== CELE_T10B5.3, Small-subunit processome Utp12 domain-containing protein, Caenorhabditis elegans ==

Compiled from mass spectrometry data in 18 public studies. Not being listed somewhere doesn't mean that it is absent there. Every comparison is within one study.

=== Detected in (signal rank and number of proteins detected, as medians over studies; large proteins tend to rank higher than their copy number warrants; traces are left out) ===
- gonad; no. 520 of 2500 (1 study)
- whole animal; no. 1400 of 5500 (2 studies, 1200 to 1500)
- whole body; no. 1800 of 5100 (4 studies, 1300 to 2700)
- adult worm; no. 1200 of 2100 (1 study)
- whole organism; no. 1900 of 4500 (5 studies, 840 to 3000)
- young adult; no. 2500 of 5200 (2 studies, 1800 to 3200)
- larva; no. 2100 of 3300 (1 study)

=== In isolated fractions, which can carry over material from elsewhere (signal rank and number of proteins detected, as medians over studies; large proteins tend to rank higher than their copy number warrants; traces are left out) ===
- whole animal, polysomes; no. 850 of 2900 (1 study)

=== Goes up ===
- ncl-1 RNAi vs control RNAi at adult day 2 [whole adult Caenorhabditis elegans worms fed E. coli HT115]: 1.8× (n=5)
- ncl-1 RNAi vs control RNAi at adult day 6 [whole adult Caenorhabditis elegans worms fed E. coli HT115]: 2.2× (n=5)
- ncl-1 RNAi vs control RNAi at adult day 12 [whole adult Caenorhabditis elegans worms fed E. coli HT115]: 2.7× (n=5)

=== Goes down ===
- adult day 10 vs adult day 1 [single whole adult Caenorhabditis elegans worms]: 1.5× (n=10)
- day 6 vs day 0, wild type [insoluble protein aggregates from Caenorhabditis elegans]: 1.8× (n=3)
- day 5 vs day 1 of adulthood, wild type [whole adult C. elegans worms]: 2.5× (n=4)
- day 15 vs day 1 of adulthood, wild type [whole adult C. elegans worms]: 2.7× (n=4)
- adult day 12 vs adult day 2, both control RNAi [whole adult Caenorhabditis elegans worms fed E. coli HT115]: 2.1× (n=5)
- 200 µg/mL silica nanoparticles vs water mock control [whole 4-day-old adult Caenorhabditis elegans EG1285 unc-47p::GFP GABAergic reporter worms]: 1.6× (n=6)

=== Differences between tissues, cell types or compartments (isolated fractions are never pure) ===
- gonad vs intestine, single-worm tissue [Caenorhabditis elegans]: 15× higher (n=6)
- gonad vs intestine, tissue pooled from five worms [Caenorhabditis elegans]: 2.9× higher (n=4)
- gonad vs intestine [Caenorhabditis elegans]: 8.3× higher (n=3)